== Transcription elongation factor, mitochondrial (Tefm) in Rattus norvegicus [Q4KM51] ==

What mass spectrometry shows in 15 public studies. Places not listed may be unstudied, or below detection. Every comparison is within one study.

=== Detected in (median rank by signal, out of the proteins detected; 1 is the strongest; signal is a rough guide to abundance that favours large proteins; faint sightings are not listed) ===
* heart left ventricle | rank 1600 of 3600 (2 studies)
* heart | rank 2100 of 4400 (7 studies, 1200 to 3000)
* left ventricle | rank 2400 of 5400 (1 study)
* ovary | rank 1600 of 2400 (1 study)
* right ventricle | rank 2800 of 5300 (1 study)
* right atrium | rank 3700 of 5700 (1 study)
* kidney | rank 4500 of 7600 (2 studies, 4100 to 4900)
* left atrium | rank 3900 of 5600 (1 study)
* INS-1E cells | rank 5600 of 10000 (1 study)
* neurointermediate lobe of pituitary | rank 5300 of 7800 (1 study)

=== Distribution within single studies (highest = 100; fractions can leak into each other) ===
* left ventricle 100, right ventricle 66, right atrium 32, left atrium 17
* fractions of INS-1E cells: nucleus 100, membranes 81, whole 37

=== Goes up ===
* liver of adult female Wistar rats | pregnancy (day 18 of gestation) vs non-pregnant | 1.7x (n=7)

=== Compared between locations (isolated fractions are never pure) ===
* Rattus norvegicus INS-1E cells | membrane fraction vs total lysate | 1.7x higher (n=3)
* Rattus norvegicus INS-1E cells | nucleus vs total lysate | 2.4x higher (n=3)
* heart tissue of rats | left atrium vs left ventricle | 4.4x lower (n=3)
* heart tissue of rats | right atrium vs right ventricle | 2x lower (n=3)